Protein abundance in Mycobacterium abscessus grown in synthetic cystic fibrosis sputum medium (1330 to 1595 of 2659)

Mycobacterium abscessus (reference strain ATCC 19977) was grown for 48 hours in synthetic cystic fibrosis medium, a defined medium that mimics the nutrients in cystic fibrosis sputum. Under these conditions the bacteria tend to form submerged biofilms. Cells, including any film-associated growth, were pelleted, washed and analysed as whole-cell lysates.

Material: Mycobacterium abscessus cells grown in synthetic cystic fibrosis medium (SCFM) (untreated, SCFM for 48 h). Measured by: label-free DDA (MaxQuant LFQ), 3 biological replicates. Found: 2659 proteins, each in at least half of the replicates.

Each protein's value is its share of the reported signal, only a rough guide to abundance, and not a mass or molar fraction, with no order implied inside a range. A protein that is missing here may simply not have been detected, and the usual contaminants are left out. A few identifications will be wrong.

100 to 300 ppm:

| Symbol | Protein id | Name |
| --- | --- | --- |
| MAB_2290 | B1MAV0 | Probable transcriptional regulator, TetR |

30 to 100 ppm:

| Symbol | Accession | Description |
| --- | --- | --- |
| arcA | B1MKB7 | Arginine deiminase |
| argR | B1MB01 | Arginine repressor |
| atpB | B1MLV6 | ATP synthase subunit a |
| cmk | B1MB31 | Cytidylate kinase |
| cpfC | B1MC29 | Coproporphyrin III ferrochelatase |
| dnaA | B1MDH6 | Chromosomal replication initiator protein DnaA |
| dnaG | B1MN81 | DNA primase |
| dxs | B1MCU7 | 1-deoxy-D-xylulose-5-phosphate synthase |
| egtD | B1MFS1 | Histidine N-alpha-methyltransferase |
| gatD | B1MFM2 | Lipid II isoglutaminyl synthase (glutamine-hydrolyzing) subunit GatD |
| glnE | B1MNV3 | Bifunctional glutamine synthetase adenylyltransferase/adenylyl-removing enzyme |
| hflX | B1MCZ9 | GTPase HflX |
| ispD | B1MGY3 | 2-C-methyl-D-erythritol 4-phosphate cytidylyltransferase |
| ispF | B1MGY4 | 2-C-methyl-D-erythritol 2,4-cyclodiphosphate synthase |
| leuC | B1MDQ1 | 3-isopropylmalate dehydratase large subunit |
| M | B1MEN9 | Probable o-antigen/lipopolysaccharide transport ATP-binding protein ABC transporter RfbE |
| MAB_0009 | B1ME48 | DUF3558 domain-containing protein |
| MAB_0011c | B1ME50 | DUF3558 domain-containing protein |
| MAB_0038c | B1ME76 | Possible forkhead-associated protein |
| MAB_0055c | B1ME91 | Transcription regulator LysR family |
| MAB_0064c | B1MEA0 | Probable lipase LipE |
| MAB_0083 | B1MEB9 | Putative transcriptional regulator, MarR family |
| MAB_0105c | B1MEE1 | Probable oxidoreductase |
| MAB_0121 | B1MEF7 | Rhodanese-like protein |
| MAB_0154 | B1MEJ0 | Uncharacterized protein |
| MAB_0167 | B1MEK3 | Putative hydrolase |
| MAB_0178 | B1MEL4 | Hypothetical cutinase |
| MAB_0208 | B1MEP4 | Putative MarR-family transcriptional regulator |
| MAB_0307c | B1MFK6 | Lipoprotein |
| MAB_0311c | B1MFL0 | FAD-binding PCMH-type domain-containing protein |
| MAB_0314c | B1MFL3 | Possible transcriptional regulator, TetR family |
| MAB_0364c | B1MFR3 | ATPase, BadF/BadG/BcrA/BcrD type |
| MAB_0408c | B1MFV7 | peptidoglycan glycosyltransferase |
| MAB_0414 | B1MFW3 | Possible hydrolase (Beta-lactamase-like) |
| MAB_0421 | B1MFX0 | Possible membrane-associated serine protease |
| MAB_0463c | B1MGM8 | Probable oxidase (Copper-binding protein) |
| MAB_0482c | B1MGP7 | CN hydrolase domain-containing protein |
| MAB_0528c | B1MGU3 | Probable epoxide hydrolase EphA |
| MAB_0540 | B1MGV5 | Chalcone/stilbene synthase |
| MAB_0550 | B1MGW5 | Cobalt transporter subunit (CbtB) |
| MAB_0565c | B1MGX9 | Mycobacterium membrane protein |
| MAB_0594c | B1MH08 | Probable acyl-CoA dehydrogenase FadE |
| MAB_0595c | B1MH09 | Probable acyl-CoA dehydrogenase FadE |
| MAB_0614 | B1MH28 | Probable acyl-CoA dehydrogenase FadE |
| MAB_0615 | B1MH29 | Putative acyl-CoA dehydrogenase |
| MAB_0643 | B1MH57 | Putative short-chain dehydrogenase/reductase |
| MAB_0647 | B1MHS3 | Possible transcriptional regulatory protein TetR |
| MAB_0653 | B1MHS9 | Hypothetical MoxR-like ATPase |
| MAB_0708 | B1MHY2 | Transmembrane protein |
| MAB_0716c | B1MHZ0 | Putative transcriptional regulator, MarR |
| MAB_0718c | B1MHZ2 | NAD-dependent epimerase/dehydratase |
| MAB_0765 | B1MI39 | Hypothetical conserved integral membrane protein |
| MAB_0831 | B1MIA3 | Cyclase |
| MAB_0867c | B1MJ05 | Putative transferase |
| MAB_0957 | B1MJ93 | Secreted protein |
| MAB_0960 | B1MJ96 | Metallo-beta-lactamase domain-containing protein |
| MAB_0961c | B1MJ97 | Methyltransferase domain-containing protein |
| MAB_0962 | B1MJ98 | Probable cation-transporting ATPase E |
| MAB_0966 | B1MJA2 | Toxin |
| MAB_0985 | B1MJC1 | Putative monooxygenase EthA |
| MAB_0986 | B1MJC2 | Putative transcriptional regulator, ArsR family |
| MAB_1 | B1MMV7 | Mycothiol-dependent maleylpyruvate isomerase metal-binding domain-containing protein |
| MAB_1013 | B1MJE7 | Ribonucleases G and E |
| MAB_102 | B1MJF7 | ER-bound oxygenase mpaB/mpaB/Rubber oxygenase catalytic domain-containing protein |
| MAB_1025 | B1MJF9 | Serine/threonine-protein kinase |
| MAB_1027 | B1MJG1 | Uncharacterized protein |
| MAB_1042c | B1MJH6 | Cytochrome c oxidase subunit 1 |
| MAB_1068c | B1MJK2 | DUF1707 domain-containing protein |
| MAB_1069c | B1MJK3 | Probable enoyl-CoA hydratase/isomerase |
| MAB_1071c | B1MJK5 | biotin carboxylase |
| MAB_1073c | B1MJK7 | Probable acyl-CoA dehydrogenase FadE |
| MAB_1074c | B1MJK8 | Exopolyphosphatase |
| MAB_1078 | B1MK76 | Putative serine protease |
| MAB_1096 | B1MK93 | Rad50/SbcC-type AAA domain-containing protein |
| MAB_1097 | B1MK94 | DNA sulfur modification protein DndE |
| MAB_1129 | B1MKC5 | Probable deoxyribonuclease TatD |
| MAB_1204 | B1MKK0 | Secreted protein |
| MAB_1287 | B1MKT3 | Probable conserved membrane protein, MmpL family |
| MAB_1305 | B1MLG6 | Probable short-chain dehydrogenase/reductase |
| MAB_1324 | B1MLI5 | Putative monooxygenase |
| MAB_1350 | B1MLL1 | DUF3117 domain-containing protein |
| MAB_1389c | B1MLP8 | Probable short-chain dehydrogenase/reductase |
| MAB_1398c | B1MLQ7 | Putative oxidoreductase |
| MAB_1413 | B1MLS2 | Smu12A |
| MAB_1444 | B1MLV3 | YrdC-like domain-containing protein |
| MAB_1477 | B1MLY6 | Peptidase S58 family protein |
| MAB_1558c | B1MMT1 | Probable amidase |
| MAB_1589 | B1MMW2 | Putative transcriptional regulator, TetR family |
| MAB_1593c | B1MMW6 | Probable formate dehydrogenase, A chain |
| MAB_1619 | B1MMZ2 | AAA+ ATPase domain-containing protein |
| MAB_1625 | B1MMZ8 | DegV domain-containing protein |
| MAB_1660c | B1MN33 | Sulfate adenylyltransferase subunit 2 |
| MAB_1667 | B1MN40 | Ribosomal RNA small subunit methyltransferase E |
| MAB_1762 | B1MNE6 | Phage-related protein |
| MAB_1821 | B1MNK4 | AAA+ ATPase domain-containing protein |
| MAB_1843 | B1MNM5 | D-alanyl-D-alanine dipeptidase |
| MAB_1861c | B1MNP3 | Putative transcriptional regulator, TetR family |
| MAB_1872c | B1MNQ4 | DoxX family protein |
| MAB_1880c | B1MNR2 | Regulator of polyketide synthase expression |
| MAB_1927 | B1MNV9 | histidine kinase |
| MAB_1955c | B1MNY6 | DUF3043 domain-containing protein |
| MAB_1956 | B1MNY7 | Probable glycerate kinase |
| MAB_1964 | B1MNZ5 | Transmembrane protein |
| MAB_1992c | B1MP23 | Probable polyprenyl synthetase |
| MAB_2043 | B1MP74 | Putative transcriptional regulator, TetR |
| MAB_2066c | B1MP96 | biotin carboxylase |
| MAB_2072 | B1MPA2 | Reductase |
| MAB_2083 | B1MPB3 | SCP2 domain-containing protein |
| MAB_2093 | B1MPC3 | UBA/THIF-type NAD/FAD binding fold |
| MAB_2121c | B1MPF1 | Thioesterase TesA |
| MAB_2185 | B1MAJ5 | WYL domain-containing protein |
| MAB_2195 | B1MAK5 | Probable precorrin-6Y C5,15-methyltransferase CobL |
| MAB_2201 | B1MAL1 | Probable cobalamin biosynthesis protein CobN |
| MAB_2220c | B1MAN0 | SalK |
| MAB_2227c | B1MAN7 | ESX-3 secretion-associated protein EspG3 |
| MAB_2261c | B1MAS1 | Hypothetical ABC transporter ATP-binding protein |
| MAB_2272c | B1MAT2 | Putative transcriptional regulator, GntR |
| MAB_2306c | B1MAW6 | Putative oxidoreductase |
| MAB_2314c | B1MAX4 | Beta-lactamase-like |
| MAB_2332c | B1MAZ2 | Putative methylated-DNA:protein-cysteine methyltransferase |
| MAB_2348 | B1MB08 | Possible long-chain acyl-CoA synthase |
| MAB_2370 | B1MB30 | Pseudouridine synthase |
| MAB_2387 | B1MB47 | Activator of Hsp90 ATPase homologue 1-like C-terminal domain-containing protein |
| MAB_2391 | B1MB51 | ABC1 atypical kinase-like domain-containing protein |
| MAB_2433 | B1MB93 | Molybdenum ABC transporter ModA, periplasmic |
| MAB_2443 | B1MBA3 | CinA-like protein |
| MAB_2472c | B1MBD2 | Putative transcriptional regulator, MarR family |
| MAB_2588 | B1MBP8 | Uncharacterized protein |
| MAB_2616c | B1MBS6 | Glyoxalase/bleomycin resistance protein |
| MAB_2619 | B1MBS9 | Probable lipid-transfer protein Ltp1 (Thiolase) |
| MAB_2696c | B1MC05 | DNA-directed DNA polymerase |
| MAB_2743 | B1MC51 | DUF5666 domain-containing protein |
| MAB_2752 | B1MC60 | Probable ATP-binding protein ABC transporter |
| MAB_2782c | B1MC90 | Putative gluconeogenesis factor |
| MAB_2838c | B1MCE6 | Putative cytoplasmic peptidase PepQ |
| MAB_2846 | B1MCF4 | Probable transcriptional regulator, TetR family |
| MAB_2867 | B1MCH5 | Zinc metallopeptidase |
| MAB_2873c | B1MCI1 | Metallo-beta-lactamase domain-containing protein |
| MAB_2876c | B1MCI4 | Probable GTP pyrophosphokinase |
| MAB_2901c | B1MCK9 | Thioesterase domain-containing protein |
| MAB_2910c | B1MCL7 | Endoribonuclease |
| MAB_2942 | B1MCP9 | AB hydrolase-1 domain-containing protein |
| MAB_2957c | B1MCR4 | Putative transcriptional regulator, TetR family |
| MAB_2976 | B1MCT3 | Bacterial bifunctional deaminase-reductase C-terminal domain-containing protein |
| MAB_2979 | B1MCT6 | peptide-methionine (R)-S-oxide reductase |
| MAB_3021c | B1MCX8 | SCO6045-like C-terminal domain-containing protein |
| MAB_3033 | B1MCZ0 | Proteasome assembly chaperones 2 |
| MAB_3072 | B1MD29 | Putative acetyltransferase |
| MAB_3117c | B1MD73 | Possible 4-phosphopantetheinyl transferase |
| MAB_3123 | B1MD79 | Putative acyl-CoA dehydrogenase |
| MAB_3179c | B1MDD5 | Putative transcriptional regulator, LysR family |
| MAB_3181 | B1MDD7 | Probable lipoprotein LppI |
| MAB_3192c | B1MDE8 | Putative glycosyl hydrolase (Beta-glucosidase) |
| MAB_3225 | B1MDI2 | Putative lipoprotein LppW |
| MAB_3230c | B1MDI7 | SnoaL-like domain-containing protein |
| MAB_3287c | B1MDP4 | Putative cystathionine/methionine gamma-synthase/ lyase |
| MAB_3326c | B1MDT3 | Probable aminotransferase, class III |
| MAB_3327c | B1MDT4 | Putative transcriptional regulator, AsnC family |
| MAB_3328 | B1MDT5 | Putative aldehyde dehydrogenase |
| MAB_3330 | B1MDT7 | Putative salicylate hydroxylase |
| MAB_3343 | B1MDV0 | ACT domain-containing protein |
| MAB_3352c | B1MDV9 | Putative methionine synthase, vitamin-B12 independent |
| MAB_3376 | B1MDY3 | Activator of Hsp90 ATPase homologue 1-like C-terminal domain-containing protein |
| MAB_3382c | B1MDY9 | Probable enoyl-CoA hydratase/isomerase |
| MAB_3390 | B1MDZ7 | Probable FeIII-dicitrate-binding periplasmic lipoprotein |
| MAB_3405 | B1ME12 | Putative short chain dehydrogenase/reductase |
| MAB_3421 | B1ME28 | DUF4349 domain-containing protein |
| MAB_3427 | B1ME34 | NAD(P)-binding domain-containing protein |
| MAB_3437c | B1MEQ7 | Putative transcriptional regulator, TetR family |
| MAB_3450c | B1MES0 | Probable phosphoglucomutase PgmA |
| MAB_3469 | B1MET9 | MutT/NUDIX family protein |
| MAB_3477c | B1MEU7 | MscS Mechanosensitive ion channel |
| MAB_3482 | B1MEV2 | NADPH-ferredoxin reductase FprA |
| MAB_3491 | B1MEW1 | Putative ATP-dependent Clp protease |
| MAB_3507 | B1MEX7 | Putative ABC transporter, ATP-binding protein |
| MAB_3536 | B1MF06 | Putative acetyltransferase |
| MAB_3540c | B1MF10 | Probable two component sensor kinase |
| MAB_3549c | B1MF19 | Putative oxidoreductase |
| MAB_3551c | B1MF21 | Diacylglycerol O-acyltransferase |
| MAB_3556 | B1MF26 | Putative hydrolase, alpha/beta fold |
| MAB_3593 | B1MF62 | Possible Mg2+ transport P-type ATPase C MgtC |
| MAB_3602c | B1MF71 | TobH protein |
| MAB_3607 | B1MF76 | LPPG:FO 2-phospho--lactate transferase (CofD) |
| MAB_3637c | B1MFA5 | Putative aminoglycoside phosphotransferase |
| MAB_3652 | B1MFY1 | VOC domain-containing protein |
| MAB_3672c | B1MG01 | Cytidine deaminase |
| MAB_3673 | B1MG02 | Probable succinate dehydrogenase (Cytochrome b-556 subunit) SdhC |
| MAB_3690 | B1MG19 | Lipoprotein |
| MAB_3697 | B1MG26 | Putative epimerase/dehydratase |
| MAB_3699c | B1MG28 | Non-specific serine/threonine protein kinase |
| MAB_3736c | B1MG65 | Gcp-like domain-containing protein |
| MAB_3744 | B1MG73 | Alpha/beta hydrolase |
| MAB_3759c | B1MG88 | Type VII secretion protein EccB |
| MAB_3761c | B1MG90 | Zinc finger CGNR domain-containing protein |
| MAB_3763 | B1MG92 | Cutinase |
| MAB_3781 | B1MGB1 | Peptidyl-prolyl cis-trans isomerase |
| MAB_3787 | B1MGB7 | Putative S-adenosyl-L-methionine-dependent methyltransferase MAB_3787 |
| MAB_3810 | B1MGE0 | Putative hydrolase, alpha/beta fold |
| MAB_3826c | B1MGF6 | Thiolase-like protein type 1 additional C-terminal domain-containing protein |
| MAB_3861 | B1MGJ0 | EthD domain-containing protein |
| MAB_3914c | B1MHA7 | Probable oxidoreductase |
| MAB_3943 | B1MHD6 | Carboxymuconolactone decarboxylase-like domain-containing protein |
| MAB_3990c | B1MHI3 | Delta-aminolevulinic acid dehydratase |
| MAB_4056c | B1MHP9 | YbjN domain-containing protein |
| MAB_4058c | B1MHQ1 | SRPBCC family protein |
| MAB_4079 | B1MHS1 | Hypothetical carboxyvinyl-carboxyphosphonate phosphorylmutase |
| MAB_4109c | B1MIG1 | Putative methyltransferase |
| MAB_4180 | B1MIN2 | Putative transcriptional regulator, IclR family |
| MAB_4185c | B1MIN7 | Putative tuberculin related peptide |
| MAB_4220c | B1MIS2 | Lipoprotein |
| MAB_4253 | B1MIV5 | DUF4878 domain-containing protein |
| MAB_4264c | B1MIW6 | Secreted protein |
| MAB_4283c | B1MIY5 | Dynamin N-terminal domain-containing protein |
| MAB_4308c | B1MJM3 | DUF2218 domain-containing protein |
| MAB_4334 | B1MJP9 | 2-hydroxyacid dehydrogenase family |
| MAB_4347 | B1MJR2 | Putative regulatory protein |
| MAB_4387 | B1MJV1 | DUF4334 domain-containing protein |
| MAB_4402 | B1MJW5 | Heat shock protein Hsp20 |
| MAB_4469c | B1MK31 | Sulfatase family protein |
| MAB_4479 | B1MK41 | Putative transcriptional regulator, TetR family |
| MAB_4487c | B1MK49 | Phloretin hydrolase |
| MAB_4530 | B1MKV4 | HTH cro/C1-type domain-containing protein |
| MAB_4541 | B1MKW5 | Putative transcriptional regulator, TetR family |
| MAB_4585c | B1ML09 | Putative S-adenosyl-L-methionine-dependent methyltransferase MAB_4585c |
| MAB_4591 | B1ML15 | Putative phosphotyrosine protein phosphatase |
| MAB_4593c | B1ML17 | Mce associated membrane protein |
| MAB_4594c | B1ML18 | Putative Mce family protein |
| MAB_4596c | B1ML20 | Putative Mce family protein |
| MAB_4597c | B1ML21 | Putative Mce family protein |
| MAB_4598c | B1ML22 | Putative Mce family protein |
| MAB_4599c | B1ML23 | Putative Mce family protein |
| MAB_4600c | B1ML24 | Putative YrbE family protein |
| MAB_4607c | B1ML31 | Putative S-adenosyl-L-methionine-dependent methyltransferase MAB_4607c |
| MAB_4609c | B1ML33 | Putative acyl-CoA dehydrogenase FadE |
| MAB_4741c | B1MM24 | Putative terminal quinol oxidase, subunit I |
| MAB_4747 | B1MM30 | Transposase |
| MAB_4772 | B1MM55 | Putative regulatory protein, TetR |
| MAB_4876c | B1MMF9 | HTH cro/C1-type domain-containing protein |
| MAB_4919 | B1MMK2 | Putative transcriptional regulator, AsnC family |
| MAB_4926 | B1MMK9 | DUF445 domain-containing protein |
| MAB_4935 | B1MML8 | MutT/NUDIX family protein |
| MAB_4938 | B1MMM1 | Possible alternative RNA polymerase sigma factor SigM |
| MAB_p03 | B1MAD6 | Antitoxin |
| menD | B1MHC6 | 2-succinyl-5-enolpyruvyl-6-hydroxy-3-cyclohexene-1-carboxylate synthase |
| menG | B1MHC3 | Demethylmenaquinone methyltransferase |
| mnmA | B1MDW3 | tRNA-specific 2-thiouridylase MnmA |
| murC | B1MP38 | UDP-N-acetylmuramate--L-alanine ligase |
| murD | B1MP35 | UDP-N-acetylmuramoylalanine--D-glutamate ligase |
| nadD | B1MMZ4 | Probable nicotinate-nucleotide adenylyltransferase |
| nhaA | B1MCU8 | Na(+)/H(+) antiporter NhaA |
| nrdI | B1ME21 | Protein NrdI |
| nth | B1MFW7 | Endonuclease III |
| nuoH | B1MPH1 | NADH-quinone oxidoreductase subunit H |
| nusB | B1MCE4 | Transcription antitermination protein NusB |
| obg | B1MMY5 | GTPase Obg |
| pyrD | B1MPD4 | Dihydroorotate dehydrogenase (quinone) |
| pyrF | B1MCD4 | Orotidine 5-phosphate decarboxylase |
| rlmN | B1MDD1 | Probable dual-specificity RNA methyltransferase RlmN |
| rsmH | B1MP29 | Ribosomal RNA small subunit methyltransferase H |
| ruvB | B1MCJ0 | Holliday junction branch migration complex subunit RuvB |
| thyA | B1MD47 | Thymidylate synthase |
| thyX | B1MD42 | Flavin-dependent thymidylate synthase |
| tmk | B1MF63 | Thymidylate kinase |
| trmD | B1MDI3 | tRNA (guanine-N(1)-)-methyltransferase |
| tsaD | B1MG63 | tRNA N6-adenosine threonylcarbamoyltransferase |